== Liver proteome of tunicamycin-treated mice given an isotype control antibody (1 to 471 of 7069) ==

Mice were given tunicamycin, which blocks N-linked glycosylation in the endoplasmic reticulum and so triggers ER stress and fat accumulation in the liver. These animals also received a non-targeting isotype antibody, the control for platelet depletion with an anti-GPIbα antibody, and whole liver was analysed.

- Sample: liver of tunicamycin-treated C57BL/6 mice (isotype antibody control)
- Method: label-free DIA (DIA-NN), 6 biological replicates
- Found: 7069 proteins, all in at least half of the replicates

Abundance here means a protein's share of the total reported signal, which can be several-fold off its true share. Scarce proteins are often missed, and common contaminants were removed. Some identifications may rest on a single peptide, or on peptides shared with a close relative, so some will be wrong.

symbol	description	abundance (%)
Alb	Albumin	1.1
Selenbp1/Selenbp2	Methanethiol oxidase	0.72
Hbb-b1/Hbb-b2	Hemoglobin subunit beta-1	0.66
Hspa5	Endoplasmic reticulum chaperone BiP	0.61
Hsp90b1	Endoplasmin	0.61
Gapdh	Glyceraldehyde-3-phosphate dehydrogenase	0.58
Acaa2	3-ketoacyl-CoA thiolase, mitochondrial	0.54
Aldob	Fructose-bisphosphate aldolase B	0.52
Mdh1	Malate dehydrogenase, cytoplasmic	0.5
Gstp1/Gstp2	Glutathione S-transferase P 1	0.5
Hmgcs2	Hydroxymethylglutaryl-CoA synthase, mitochondrial	0.48
Ahcy	Adenosylhomocysteinase	0.48
Gstm1	Glutathione S-transferase Mu 1	0.47
Ass1	Argininosuccinate synthase	0.47
Cps1	Carbamoyl-phosphate synthase [ammonia], mitochondrial	0.44
Pdia3	Protein disulfide-isomerase A3	0.44
Dbi	Acyl-CoA-binding protein	0.43
P4hb	Protein disulfide-isomerase	0.42
Prdx6	Peroxiredoxin-6	0.42
Atp5f1a	ATP synthase F(1) complex subunit alpha, mitochondrial	0.41
Atp5f1b	ATP synthase F(1) complex catalytic subunit beta, mitochondrial	0.4
Glud1	Glutamate dehydrogenase 1, mitochondrial	0.37
Aldh1l1	Cytosolic 10-formyltetrahydrofolate dehydrogenase	0.37
Gsta4/Gsta3	Glutathione S-transferase A4	0.37
Fah	Fumarylacetoacetase	0.37
Sod1	Superoxide dismutase [Cu-Zn]	0.36
Rgn	Regucalcin	0.35
Aldh2	Aldehyde dehydrogenase, mitochondrial	0.35
Otc	Ornithine transcarbamylase, mitochondrial	0.34
Rida	2-iminobutanoate/2-iminopropanoate deaminase	0.34
Mdh2	Malate dehydrogenase, mitochondrial	0.33
Ldha	L-lactate dehydrogenase A chain	0.33
Eef1a1/Eef1a2	Elongation factor 1-alpha 1	0.33
Ddt	D-dopachrome decarboxylase	0.33
Ca3	Carbonic anhydrase 3	0.32
Ces3a/Ces3b	Carboxylesterase 3A	0.3
Actb/Actg1	Actin, cytoplasmic 1	0.3
Hspa8	Heat shock cognate 71 kDa protein	0.3
Inmt	Indolethylamine N-methyltransferase	0.3
Aldh1a1	Aldehyde dehydrogenase 1A1	0.29
Prdx1	Peroxiredoxin-1	0.29
Got2	Aspartate aminotransferase, mitochondrial	0.28
Pgk1	Phosphoglycerate kinase 1	0.28
Arg1	Arginase-1	0.27
Hsp90ab1	Heat shock protein HSP 90-beta	0.27
Aldh1a7/Aldh1a1	Aldehyde dehydrogenase, cytosolic 1	0.27
Ftl1	Ferritin light chain 1	0.26
Akr1c6/Akr1c18	Estradiol 17 beta-dehydrogenase 5	0.26
Hspa9	Stress-70 protein, mitochondrial	0.25
Serpina1b/Serpina1d	Alpha-1-antitrypsin 1-2	0.25
Ndufa4	Cytochrome c oxidase subunit NDUFA4	0.25
Prdx5	Peroxiredoxin-5, mitochondrial	0.25
Pygb/Pygl/Pygm	Glycogen phosphorylase, brain form	0.25
Gsta3	Glutathione S-transferase A3	0.24
Pc	Pyruvate carboxylase, mitochondrial	0.24
Pgk2/Pgk1	Phosphoglycerate kinase 2	0.24
Fbp1	Fructose-1,6-bisphosphatase 1	0.24
Sord	Sorbitol dehydrogenase	0.24
Haao	3-hydroxyanthranilate 3,4-dioxygenase	0.23
Cat	Catalase	0.23
Mup17/Mup1/Mup2	Major urinary protein 17	0.23
Gstz1	Maleylacetoacetate isomerase	0.22
Glul	Glutamine synthetase	0.22
Scp2	Sterol carrier protein 2	0.22
Hpd	4-hydroxyphenylpyruvate dioxygenase	0.22
Atp5mf	ATP synthase F(0) complex subunit f, mitochondrial	0.22
Hba	Hemoglobin subunit alpha	0.22
Bhmt	Betaine--homocysteine S-methyltransferase 1	0.22
Aldh6a1	Methylmalonate-semialdehyde/malonate-semialdehyde dehydrogenase [acylating], mitochondrial	0.22
Gnmt	Glycine N-methyltransferase	0.22
Slc25a5	ADP/ATP translocase 2	0.22
Hspd1	60 kDa heat shock protein, mitochondrial	0.22
Acads	Short-chain specific acyl-CoA dehydrogenase, mitochondrial	0.21
Pgam1	Phosphoglycerate mutase 1	0.21
Calr	Calreticulin	0.21
Asl	Argininosuccinate lyase	0.21
Eno1	Alpha-enolase	0.21
Rpl19	Large ribosomal subunit protein eL19	0.21
Cyb5a	Cytochrome b5	0.21
Etfa	Electron transfer flavoprotein subunit alpha, mitochondrial	0.2
Ptma	Prothymosin alpha	0.2
Gpx1	Glutathione peroxidase 1	0.2
Etfb	Electron transfer flavoprotein subunit beta	0.2
Nme1/Nme2	Nucleoside diphosphate kinase A	0.2
Hspa1l/Hspa2/Hspa5/…	Heat shock 70 kDa protein 1-like	0.2
Mgst1	Microsomal glutathione S-transferase 1	0.2
Fabp1	Fatty acid-binding protein, liver	0.2
Idh1	Isocitrate dehydrogenase [NADP] cytoplasmic	0.19
Hnrnpa2b1	Heterogeneous nuclear ribonucleoproteins A2/B1	0.19
Fasn	Fatty acid synthase	0.19
Adh1	Alcohol dehydrogenase 1	0.19
Pdia4	Protein disulfide-isomerase A4	0.19
Gsta2/Gsta3	Glutathione S-transferase A2	0.19
Rps27a/Uba52	Ubiquitin-ribosomal protein eS31 fusion protein	0.18
Ugt2b17	UDP-glucuronosyltransferase 2B17	0.18
Tkfc	Triokinase/FMN cyclase	0.18
Sardh	Sarcosine dehydrogenase, mitochondrial	0.18
Hadhb	Trifunctional enzyme subunit beta, mitochondrial	0.18
Hspe1	10 kDa heat shock protein, mitochondrial	0.18
Slc25a3	Solute carrier family 25 member 3	0.18
Hsp90aa1/Hsp90ab1	Heat shock protein HSP 90-alpha	0.18
Rps9	Small ribosomal subunit protein uS4	0.18
Akr1d1	Aldo-keto reductase family 1 member D1	0.18
Rps18	Small ribosomal subunit protein uS13	0.17
Ppia	Peptidyl-prolyl cis-trans isomerase A	0.17
Tuba4a/Tuba1c/Tuba8	Tubulin alpha-4A chain	0.17
Got1	Aspartate aminotransferase, cytoplasmic	0.17
Ppib	Peptidyl-prolyl cis-trans isomerase B	0.17
Tubb1/Tubb4b/Tubb5/…	Tubulin beta-1 chain	0.17
Hspa2/Hspa8	Heat shock-related 70 kDa protein 2	0.17
Csad	Cysteine sulfinic acid decarboxylase	0.17
Decr1	2,4-dienoyl-CoA reductase [(3E)-enoyl-CoA-producing], mitochondrial	0.17
Tst	Thiosulfate sulfurtransferase	0.17
Pygl	Glycogen phosphorylase, liver form	0.17
Mtco2	Cytochrome c oxidase subunit 2	0.16
Tkt	Transketolase	0.16
Uox	Uricase	0.16
Txn	Thioredoxin	0.16
Rps25	Small ribosomal subunit protein eS25	0.16
Glyat	Glycine N-acyltransferase	0.16
Gstm6/Gstm1/Gstm2/…	Glutathione S-transferase Mu 6	0.16
Sfn/Ywhag/Ywhae/…	14-3-3 protein sigma	0.16
Sod2	Superoxide dismutase [Mn], mitochondrial	0.16
Ephx2	Bifunctional epoxide hydrolase 2	0.16
Pebp1	Phosphatidylethanolamine-binding protein 1	0.16
Cox4i1	Cytochrome c oxidase subunit 4 isoform 1, mitochondrial	0.16
Acsm1	Acyl-coenzyme A synthetase ACSM1, mitochondrial	0.16
Vcp	Transitional endoplasmic reticulum ATPase	0.16
Aldh4a1	Delta-1-pyrroline-5-carboxylate dehydrogenase, mitochondrial	0.16
Adk	Adenosine kinase	0.16
Eef2	Elongation factor 2	0.15
Abhd14b	Putative protein-lysine deacylase ABHD14B	0.15
Glo1	Lactoylglutathione lyase	0.15
Nipsnap1	Protein NipSnap homolog 1	0.15
Dmgdh	Dimethylglycine dehydrogenase, mitochondrial	0.15
Akr1a1	Aldo-keto reductase family 1 member A1	0.15
Rpl27a	Large ribosomal subunit protein uL15	0.15
Ces1d	Carboxylesterase 1D	0.15
Rps28	Small ribosomal subunit protein eS28	0.15
Prdx4/Prdx1	Peroxiredoxin-4	0.15
Slc25a4/Slc25a5	ADP/ATP translocase 1	0.15
Acox1	Peroxisomal acyl-coenzyme A oxidase 1	0.14
Gsto1	Glutathione S-transferase omega-1	0.14
Hsd11b1	11-beta-hydroxysteroid dehydrogenase 1	0.14
Ces1e/Ces1f	Carboxylesterase 1E	0.14
Ces2a	Pyrethroid hydrolase Ces2a	0.14
Rps3	Small ribosomal subunit protein uS3	0.14
Ces1c/Ces1d	Carboxylesterase 1C	0.14
Tpi1	Triosephosphate isomerase	0.14
Trap1	Heat shock protein 75 kDa, mitochondrial	0.14
Ugt1a2/Ugt1a9/Ugt1a1/…	UDP-glucuronosyltransferase 1-2	0.14
Mup1/Mup2	Major urinary protein 1	0.14
Cyb5r3	NADH-cytochrome b5 reductase 3	0.14
Hadh	Hydroxyacyl-coenzyme A dehydrogenase, mitochondrial	0.14
Rab35	Ras-related protein Rab-35	0.14
Rpl23a	Large ribosomal subunit protein uL23	0.14
Me1	NADP-dependent malic enzyme	0.14
Aldh7a1	Alpha-aminoadipic semialdehyde dehydrogenase	0.13
Acadm	Medium-chain specific acyl-CoA dehydrogenase, mitochondrial	0.13
Cyp2d10	Cytochrome P450 2D10	0.13
Aldh1l2/Aldh1l1	Mitochondrial 10-formyltetrahydrofolate dehydrogenase	0.13
Ppa1	Inorganic pyrophosphatase	0.13
Uroc1	Urocanate hydratase	0.13
Atp5f1c	ATP synthase F(1) complex subunit gamma, mitochondrial	0.13
Acadl	Long-chain specific acyl-CoA dehydrogenase, mitochondrial	0.13
Aco2	Aconitate hydratase, mitochondrial	0.13
Acsl1/Acsl5	Long-chain-fatty-acid--CoA ligase 1	0.13
Bdh1	D-beta-hydroxybutyrate dehydrogenase, mitochondrial	0.13
Eci1	Enoyl-CoA delta isomerase 1, mitochondrial	0.13
Aldh9a1	4-trimethylaminobutyraldehyde dehydrogenase	0.13
Qdpr	Dihydropteridine reductase	0.13
Acta1	Actin, alpha skeletal muscle	0.13
Adh5	Alcohol dehydrogenase class-3	0.13
Hsd17b10	3-hydroxyacyl-CoA dehydrogenase type-2	0.13
Park7	Parkinson disease protein 7 homolog	0.13
Anxa5	Annexin A5	0.13
Gpd1	Glycerol-3-phosphate dehydrogenase [NAD(+)], cytoplasmic	0.13
Pah	Phenylalanine-4-hydroxylase	0.12
Atp5me	ATP synthase F(0) complex subunit e, mitochondrial	0.12
Aldh8a1	2-aminomuconic semialdehyde dehydrogenase	0.12
Rpl27	Large ribosomal subunit protein eL27	0.12
Gcdh	Glutaryl-CoA dehydrogenase, mitochondrial	0.12
Cth	Cystathionine gamma-lyase	0.12
Nme2	Nucleoside diphosphate kinase B	0.12
Ak2	Adenylate kinase 2, mitochondrial	0.12
Grhpr	Glyoxylate reductase/hydroxypyruvate reductase	0.12
Rdh16/Rdh7	Retinol dehydrogenase 16	0.12
Pdia6	Protein disulfide-isomerase A6	0.12
Rdh7	Retinol dehydrogenase 7	0.12
Fau	Ubiquitin-like FUBI-ribosomal protein eS30 fusion protein	0.12
Pklr	Pyruvate kinase PKLR	0.12
Lap3	Cytosol aminopeptidase	0.12
Mat2a/Mat1a	S-adenosylmethionine synthase isoform type-2	0.12
Gpt2/Gpt	Alanine aminotransferase 2	0.12
H1-2/H1-4/H1-3	Histone H1.2	0.12
Mat1a	S-adenosylmethionine synthase isoform type-1	0.12
Rps7	Small ribosomal subunit protein eS7	0.12
Uqcrc2	Cytochrome b-c1 complex subunit 2, mitochondrial	0.12
Ces3b	Carboxylesterase 3B	0.12
Cyp2d9	Cytochrome P450 2D9	0.12
Selenbp2	Selenium-binding protein 2	0.11
Acat2	Acetyl-CoA acetyltransferase, cytosolic	0.11
Atp5mg	ATP synthase F(0) complex subunit g, mitochondrial	0.11
Rack1	Small ribosomal subunit protein RACK1	0.11
Rpl8	Large ribosomal subunit protein uL2	0.11
Sec14l2	SEC14-like protein 2	0.11
Rpl7	Large ribosomal subunit protein uL30	0.11
Hyou1	Hypoxia up-regulated protein 1	0.11
Rpl6	Large ribosomal subunit protein eL6	0.11
Cycs	Cytochrome c, somatic	0.11
Acsf2	Medium-chain acyl-CoA ligase ACSF2, mitochondrial	0.11
Stard10	START domain-containing protein 10	0.11
Krt8	Keratin, type II cytoskeletal 8	0.11
Acly	ATP-citrate synthase	0.11
Acat1	Acetyl-CoA acetyltransferase, mitochondrial	0.11
Rpl13	Large ribosomal subunit protein eL13	0.11
Cs	Citrate synthase, mitochondrial	0.11
Pfn1	Profilin-1	0.11
Olfml2b	Olfactomedin-like protein 2B	0.11
Pck1	Phosphoenolpyruvate carboxykinase, cytosolic [GTP]	0.11
Fh	Fumarate hydratase, mitochondrial	0.11
Sdha	Succinate dehydrogenase [ubiquinone] flavoprotein subunit, mitochondrial	0.11
Atp5po	ATP synthase peripheral stalk subunit OSCP, mitochondrial	0.11
Ugp2	UTP--glucose-1-phosphate uridylyltransferase	0.11
Rpl4	Large ribosomal subunit protein uL4	0.11
Rpl31	Large ribosomal subunit protein eL31	0.1
Ces2e/Ces2a	Pyrethroid hydrolase Ces2e	0.1
Tf	Serotransferrin	0.1
Rps14	Small ribosomal subunit protein uS11	0.1
Cfl1/Cfl2	Cofilin-1	0.1
Hint1	Adenosine 5'-monophosphoramidase HINT1	0.1
Ivd	Isovaleryl-CoA dehydrogenase, mitochondrial	0.1
Atp5f1d	ATP synthase F(1) complex subunit delta, mitochondrial	0.1
Oat	Ornithine aminotransferase, mitochondrial	0.1
Rpl26	Large ribosomal subunit protein uL24	0.1
Pzp	Pregnancy zone protein	0.1
Rps4x	Small ribosomal subunit protein eS4	0.1
Uqcrc1	Cytochrome b-c1 complex subunit 1, mitochondrial	0.1
Rpl15	Large ribosomal subunit protein eL15	0.1
Sdhb	Succinate dehydrogenase [ubiquinone] iron-sulfur subunit, mitochondrial	0.1
Pgam2/Pgam1	Phosphoglycerate mutase 2	0.1
Fabp5	Fatty acid-binding protein 5	0.1
Eif4a2/Eif4a1	Eukaryotic initiation factor 4A-II	0.1
Rps8	Small ribosomal subunit protein eS8	0.1
Afg2a	ATPase family gene 2 protein homolog A	0.1
Rps15a	Small ribosomal subunit protein uS8	0.099
Pgm1	Phosphoglucomutase-1	0.099
Rpl22	Large ribosomal subunit protein eL22	0.098
Tmt1b	Thiol S-methyltransferase TMT1B	0.098
Hnrnpa3	Heterogeneous nuclear ribonucleoprotein A3	0.098
Ces1f	Carboxylesterase 1F	0.096
Comt	Catechol O-methyltransferase	0.096
Tubb4b	Tubulin beta-4B chain	0.096
Acaa1b/Acaa1a	3-ketoacyl-CoA thiolase B, peroxisomal	0.096
Arf1/Arf2	ADP-ribosylation factor 1	0.096
Rps13	Small ribosomal subunit protein uS15	0.095
Fth1	Ferritin heavy chain	0.094
Echs1	Enoyl-CoA hydratase, mitochondrial	0.094
Mif	Macrophage migration inhibitory factor	0.093
Rps16	Small ribosomal subunit protein uS9	0.093
Rps6	Small ribosomal subunit protein eS6	0.092
Aox3/Xdh/Aox4	Aldehyde oxidase 3	0.091
Serpina3k/Serpina3m/Serpina3f/…	Serine protease inhibitor A3K	0.091
Gstm2/Gstm7/Gstm4	Glutathione S-transferase Mu 2	0.091
Ywhaz	14-3-3 protein zeta/delta	0.091
Rps20	Small ribosomal subunit protein uS10	0.091
Hoga1	4-hydroxy-2-oxoglutarate aldolase, mitochondrial	0.091
Prdx3	Thioredoxin-dependent peroxide reductase, mitochondrial	0.091
Cyp2c29/Cyp2c50	Cytochrome P450 2C29	0.09
Rpsa	Small ribosomal subunit protein uS2	0.089
Slc25a12/Slc25a13	Electrogenic aspartate/glutamate antiporter SLC25A12, mitochondrial	0.089
H1-4	Histone H1.4	0.089
Ces1/Ces1f	Liver carboxylesterase 1	0.089
Khk	Ketohexokinase	0.088
Akr1c13	Aldo-keto reductase family 1 member C13	0.088
Hadha	Trifunctional enzyme subunit alpha, mitochondrial	0.088
Galm	Galactose mutarotase	0.088
Atp5pb	ATP synthase peripheral stalk subunit b, mitochondrial	0.088
Tuba1c	Tubulin alpha-1C chain	0.087
Rpl10a	Large ribosomal subunit protein uL1	0.087
Esd	S-formylglutathione hydrolase	0.087
Rpl10	Large ribosomal subunit protein uL16	0.087
Rpl7a	Large ribosomal subunit protein eL8	0.087
Rpl14	Large ribosomal subunit protein eL14	0.086
Ezr/Msn/Rdx	Ezrin	0.086
Cox5b	Cytochrome c oxidase subunit 5B, mitochondrial	0.086
Rpl18	Large ribosomal subunit protein eL18	0.086
Arf4/Arf1/Arf5/…	ADP-ribosylation factor 4	0.085
Krt18/Krt19	Keratin, type I cytoskeletal 18	0.085
Sult2a8	Sulfotransferase 2A8	0.085
Cyp27a1	Sterol 26-hydroxylase, mitochondrial	0.084
Apoe	Apolipoprotein E	0.084
Etfdh	Electron transfer flavoprotein-ubiquinone oxidoreductase, mitochondrial	0.083
Tufm	Elongation factor Tu, mitochondrial	0.083
Pgrmc1	Membrane-associated progesterone receptor component 1	0.082
Creld2	Protein disulfide isomerase Creld2	0.082
Rps21	Small ribosomal subunit protein eS21	0.081
Dnajc3	DnaJ homolog subfamily C member 3	0.081
Ran	GTP-binding nuclear protein Ran	0.08
Cox6c	Cytochrome c oxidase subunit 6C	0.08
Lactb2	Endoribonuclease LACTB2	0.08
Suclg1	Succinate--CoA ligase [ADP/GDP-forming] subunit alpha, mitochondrial	0.08
Rps3a	Small ribosomal subunit protein eS1	0.08
Fdps	Farnesyl pyrophosphate synthase	0.08
Hagh	Hydroxyacylglutathione hydrolase, mitochondrial	0.079
Rpl11	Large ribosomal subunit protein uL5	0.079
Mthfd1	C-1-tetrahydrofolate synthase, cytoplasmic	0.079
Bphl	Serine hydrolase BPHL	0.079
Suclg2	Succinate--CoA ligase [GDP-forming] subunit beta, mitochondrial	0.079
Rpl12	Large ribosomal subunit protein uL11	0.078
Fmo5	Flavin-containing monooxygenase 5	0.078
Mup20	Major urinary protein 20	0.077
Rpl28	Large ribosomal subunit protein eL28	0.077
Ddah1	N(G),N(G)-dimethylarginine dimethylaminohydrolase 1	0.077
Gstm3	Glutathione S-transferase Mu 3	0.077
Mup3	Major urinary protein 3	0.077
Gpi	Glucose-6-phosphate isomerase	0.076
Blvrb	Flavin reductase (NADPH)	0.076
Tpm3/Tpm1/Tpm2	Tropomyosin alpha-3 chain	0.076
Eef1g	Elongation factor 1-gamma	0.076
Ganab	Neutral alpha-glucosidase AB	0.076
Nherf1	Na(+)/H(+) exchange regulatory cofactor NHE-RF1	0.076
Gpt	Alanine aminotransferase 1	0.076
Pon1	Serum paraoxonase/arylesterase 1	0.076
Ndrg2	Protein NDRG2	0.075
Cmpk1	UMP-CMP kinase	0.075
Arhgdia	Rho GDP-dissociation inhibitor 1	0.075
Rps19	Small ribosomal subunit protein eS19	0.075
Mug1	Murinoglobulin-1	0.074
Pnpo	Pyridoxine-5'-phosphate oxidase	0.074
Hsd17b4	Peroxisomal multifunctional enzyme type 2	0.073
Ephx1	Epoxide hydrolase 1	0.073
Aco1	Cytoplasmic aconitate hydratase	0.072
Ndufa13	NADH dehydrogenase [ubiquinone] 1 alpha subcomplex subunit 13	0.072
H2ax	Histone H2AX	0.072
Ftcd	Formimidoyltransferase-cyclodeaminase	0.072
Msra	Mitochondrial peptide methionine sulfoxide reductase	0.071
Cyp2e1	Cytochrome P450 2E1	0.071
Cyp2a12	Cytochrome P450 2A12	0.071
Ebp	3-beta-hydroxysteroid-Delta(8),Delta(7)-isomerase	0.071
Hibadh	3-hydroxyisobutyrate dehydrogenase, mitochondrial	0.07
Slc27a2	Long-chain fatty acid transport protein 2	0.07
Atp5pd	ATP synthase peripheral stalk subunit d, mitochondrial	0.07
Dld	Dihydrolipoyl dehydrogenase, mitochondrial	0.069
Gstk1	Glutathione S-transferase kappa 1	0.069
Phb1	Prohibitin 1	0.069
Idh2	Isocitrate dehydrogenase [NADP], mitochondrial	0.069
Pdha1	Pyruvate dehydrogenase E1 component subunit alpha, somatic form, mitochondrial	0.069
Abat	4-aminobutyrate aminotransferase, mitochondrial	0.069
Ptms	Parathymosin	0.069
Hsd17b13	17-beta-hydroxysteroid dehydrogenase 13	0.069
Pnp	Purine nucleoside phosphorylase	0.068
Cbr1	Carbonyl reductase [NADPH] 1	0.068
Eef1d	Elongation factor 1-delta	0.068
Ak3	GTP:AMP phosphotransferase AK3, mitochondrial	0.068
Mttp	Microsomal triglyceride transfer protein large subunit	0.068
Ugdh	UDP-glucose 6-dehydrogenase	0.068
Canx	Calnexin	0.067
Rps26	Small ribosomal subunit protein eS26	0.067
Sec61a1	Protein transport protein Sec61 subunit alpha isoform 1	0.067
Pbld2/Pbld1	Phenazine biosynthesis-like domain-containing protein 2	0.067
Rps2	Small ribosomal subunit protein uS5	0.066
Akr7a2	Aflatoxin B1 aldehyde reductase member 2	0.066
Rab1a	Ras-related protein Rab-1A	0.066
Rps24	Small ribosomal subunit protein eS24	0.066
Gdi1/Gdi2	Rab GDP dissociation inhibitor alpha	0.066
Pccb	Propionyl-CoA carboxylase beta chain, mitochondrial	0.065
Srm	Spermidine synthase	0.065
Hgd	Homogentisate 1,2-dioxygenase	0.065
Slc25a13	Electrogenic aspartate/glutamate antiporter SLC25A13, mitochondrial	0.065
Maob	Amine oxidase [flavin-containing] B	0.064
Rpl35	Large ribosomal subunit protein uL29	0.064
Kyat3	Kynurenine--oxoglutarate transaminase 3	0.064
Acadvl	Very long-chain specific acyl-CoA dehydrogenase, mitochondrial	0.064
Ywhae	14-3-3 protein epsilon	0.064
Cryz	Quinone oxidoreductase	0.064
Gstt1	Glutathione S-transferase theta-1	0.063
Vdac3	Non-selective voltage-gated ion channel VDAC3	0.063
Pcca	Propionyl-CoA carboxylase alpha chain, mitochondrial	0.063
Slc25a1	Tricarboxylate transport protein, mitochondrial	0.063
Uqcrfs1	Cytochrome b-c1 complex subunit Rieske, mitochondrial	0.063
Taldo1	Transaldolase	0.063
Ywhag	14-3-3 protein gamma	0.063
Aadac	Arylacetamide deacetylase	0.062
Nudt7	Peroxisomal coenzyme A diphosphatase NUDT7	0.062
Gm4952/Glyat	Glycine N-acyltransferase-like protein	0.062
H4c1	Histone H4	0.062
Eif5a	Eukaryotic translation initiation factor 5A-1	0.061
Pgm5	Phosphoglucomutase-like protein 5	0.061
Psma1	Proteasome subunit alpha type-1	0.061
Q91V76	Ester hydrolase C11orf54 homolog	0.061
Shmt1	Serine hydroxymethyltransferase, cytosolic	0.061
Dhdh	Trans-1,2-dihydrobenzene-1,2-diol dehydrogenase	0.06
Gbe1	1,4-alpha-glucan-branching enzyme	0.06
Nit2	Omega-amidase NIT2	0.06
Serpina1a/Serpina1c	Alpha-1-antitrypsin 1-1	0.06
Pbld1	Phenazine biosynthesis-like domain-containing protein 1	0.06
Lman1	Protein ERGIC-53	0.059
Stip1	Stress-induced-phosphoprotein 1	0.059
Rpl3	Large ribosomal subunit protein uL3	0.059
Rrbp1	Ribosome-binding protein 1	0.059
Fkbp2	Peptidyl-prolyl cis-trans isomerase FKBP2	0.059
Cyp2d26	Cytochrome P450 2D26	0.059
Rpn1	Dolichyl-diphosphooligosaccharide--protein glycosyltransferase subunit 1	0.059
Dlst	Dihydrolipoyllysine-residue succinyltransferase component of 2-oxoglutarate dehydrogenase complex, mitochondrial	0.059
Rps5	Small ribosomal subunit protein uS7	0.059
Phb2	Prohibitin-2	0.058
Capza1/Capza2	F-actin-capping protein subunit alpha-1	0.058
Rpl35a	Large ribosomal subunit protein eL33	0.058
Rps27l	Small ribosomal subunit protein eS27-like	0.057
Lcp1/Pls3	Plastin-2	0.057
Sds	L-serine dehydratase/L-threonine deaminase	0.057
Rpl17	Large ribosomal subunit protein uL22	0.057
Sar1a/Sar1b	Small COPII coat GTPase SAR1A	0.056
Aifm1	Apoptosis-inducing factor 1, mitochondrial	0.056
Dpys	Dihydropyrimidinase	0.056
Rpl13a	Large ribosomal subunit protein uL13	0.056
Ehhadh	Peroxisomal bifunctional enzyme	0.056
Hnrnph1/Hnrnph2/Hnrnpf	Heterogeneous nuclear ribonucleoprotein H	0.056
Rplp0	Large ribosomal subunit protein uL10	0.056
Anp32a	Acidic leucine-rich nuclear phosphoprotein 32 family member A	0.056
Prkcsh	Glucosidase 2 subunit beta	0.055
Pdhb	Pyruvate dehydrogenase E1 component subunit beta, mitochondrial	0.055
Rps12	Small ribosomal subunit protein eS12	0.055
Rpl29	Large ribosomal subunit protein eL29	0.055
Hsd17b8	(3R)-3-hydroxyacyl-CoA dehydrogenase	0.055
Ncl	Nucleolin	0.055
Lypla1	Acyl-protein thioesterase 1	0.055
Aspdh	Aspartate dehydrogenase domain-containing protein	0.055
Agmat	Guanidino acid hydrolase, mitochondrial	0.055
Cltc	Clathrin heavy chain 1	0.055
Rps11	Small ribosomal subunit protein uS17	0.055
Psma6	Proteasome subunit alpha type-6	0.055
Sec61b	Protein transport protein Sec61 subunit beta	0.055
Spr	Sepiapterin reductase	0.054
Pa2g4	Proliferation-associated protein 2G4	0.054
Ugt1a1	UDP-glucuronosyltransferase 1A1	0.054
Prdx2	Peroxiredoxin-2	0.054
Actr2	Actin-related protein 2	0.054
Uqcr10	Cytochrome b-c1 complex subunit 9	0.054
Cisd1	CDGSH iron-sulfur domain-containing protein 1	0.053
Hdlbp	Vigilin	0.053
Anxa6	Annexin A6	0.052
Psmc3	26S proteasome regulatory subunit 6A	0.052
Dbt	Lipoamide acyltransferase component of branched-chain alpha-keto acid dehydrogenase complex, mitochondrial	0.052
Tubb5/Tubb2a/Tubb2b/…	Tubulin beta-5 chain	0.052
Rbp4	Retinol-binding protein 4	0.052
Cyc1	Cytochrome c1, heme protein, mitochondrial	0.052
Ugt1a6	UDP-glucuronosyltransferase 1A6	0.052
Ndufs3	NADH dehydrogenase [ubiquinone] iron-sulfur protein 3, mitochondrial	0.052
Arpc4	Actin-related protein 2/3 complex subunit 4	0.051
Rab15	Ras-related protein Rab-15	0.051
Agxt	Alanine--glyoxylate aminotransferase	0.051
Uba1	Ubiquitin-like modifier-activating enzyme 1	0.051
Rps23	Small ribosomal subunit protein uS12	0.051
Fgb	Fibrinogen beta chain	0.051
Gstt2	Glutathione S-transferase theta-2	0.051
Fgg	Fibrinogen gamma chain	0.05
Npm1	Nucleophosmin	0.05
Actbl2	Beta-actin-like protein 2	0.05
Rpl5	Large ribosomal subunit protein uL18	0.05
Shmt2	Serine hydroxymethyltransferase, mitochondrial	0.05
Pabpc1	Polyadenylate-binding protein 1	0.05
Dnpep	Aspartyl aminopeptidase	0.049
Dstn	Destrin	0.049
Mpc2	Mitochondrial pyruvate carrier 2	0.049
Pcbd1	Pterin-4-alpha-carbinolamine dehydratase	0.049
Pecr	Peroxisomal trans-2-enoyl-CoA reductase	0.049
Gdi2	Rab GDP dissociation inhibitor beta	0.049
Psme1	Proteasome activator complex subunit 1	0.048
Kyat1	Kynurenine--oxoglutarate transaminase 1	0.048

Albumin, urea-cycle enzymes (Cps1, Ass1, Otc, Arg1) and detoxifying glutathione S-transferases are prominent, as expected for hepatocyte-rich tissue. The ER chaperones BiP (Hspa5) and endoplasmin rank among the most abundant proteins, in line with tunicamycin-induced ER stress. Haemoglobin comes from blood retained in the liver.